**fdx (2Fe-2S ferredoxin) in Escherichia coli [P0A9R4]**

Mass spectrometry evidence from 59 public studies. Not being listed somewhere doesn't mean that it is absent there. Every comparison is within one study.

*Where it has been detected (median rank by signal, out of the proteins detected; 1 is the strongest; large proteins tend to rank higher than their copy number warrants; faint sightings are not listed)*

• cultured cells (Escherichia coli with Escherichia virus T7)	#600 of 2700 (1 study)
• cultured cells (Escherichia coli with Escherichia phage hildybeyeler)	#640 of 2400 (1 study)
• cultured cells	#620 of 1800 (52 studies, middle half 480 to 990)
• cultured cells (Escherichia coli with Eggerthella lenta)	#560 of 1300 (1 study)
• biofilm	#760 of 2100 (2 studies, 640 to 890)
• adhered cells	#610 of 1000 (1 study)

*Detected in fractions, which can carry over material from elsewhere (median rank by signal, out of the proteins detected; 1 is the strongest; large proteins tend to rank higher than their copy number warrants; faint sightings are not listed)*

• cultured cells, insoluble fraction	#420 of 2200 (1 study)
• cultured cells, soluble fraction	#510 of 2100 (1 study)

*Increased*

• editing-deficient IleRS vs wild-type IleRS, both with clpB deletion and valine added [Escherichia coli K-12 cells]: 1.5x (n=4)
• valine added vs no addition, editing-deficient IleRS [Escherichia coli K-12 cells]: 1.7x (n=4)
• norvaline added vs no addition, editing-deficient IleRS [Escherichia coli K-12 cells]: 1.7x (n=4)
• aerobic vs anaerobic growth, wild type [Escherichia coli K-12 MG1655 cells grown in MOPS glucose minimal medium]: 2.1x (n=3)
• 90 min outgrowth vs stationary phase (0 min) [Escherichia coli K-12 cells growing in LB]: 3.2x (n=2)
• exponential phase vs lag phase [Escherichia coli K-12 DH5α cells grown in M9LB medium]: 1.3x (n=3)
• nitroxoline-resistant mutant M7 vs wild type [Escherichia coli ATCC 25922 grown to early stationary phase in Mueller-Hinton broth]: 1.5x (n=4)
• Resc4 expression vs natural metC expression [soluble fraction of E. coli delta metC cells grown in minimal medium to stationary phase]: 1.7x (n=3)

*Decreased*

• nanopillar surface NW-850-5 vs smooth titanium control surface [Escherichia coli K12 cells recovered from titanium discs after 24 h]: 1.5x (n=3)
• fur deletion vs wild type, anaerobic growth [uropathogenic Escherichia coli CFT073 cells grown in MOPS glucose minimal medium]: 2.6x (n=3)
• fur deletion vs wild type, aerobic growth [Escherichia coli K-12 MG1655 cells grown in MOPS glucose minimal medium]: 2.7x (n=3)
• early stationary phase vs exponential phase [Escherichia coli K-12 DH5α cells grown in M9LB medium]: 1.5x (n=3)
• 2,2'-dipyridyl (iron chelation) vs no chelator, in tusA deletion [Escherichia coli BW25113 cells grown anaerobically in LB with nitrate]: 1.5x (n=3)
• stationary phase (22 h) vs exponential phase (3 h) [Escherichia coli BLR(DE3) cells grown in Luria Bertani broth]: 9.2x (n=5)